LOC100576326 Phenoloxidase-activating factor 2 isoform X1 in Apis mellifera [A0A7M7IGQ7]

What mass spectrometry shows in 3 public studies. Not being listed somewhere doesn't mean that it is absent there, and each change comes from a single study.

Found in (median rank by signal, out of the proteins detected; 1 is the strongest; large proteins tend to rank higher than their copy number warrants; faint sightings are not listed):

- venom [no. 150 of 450 (1 study)]
- whole body [no. 300 of 1700 (1 study)]
- sperm [no. 2100 of 3400 (1 study)]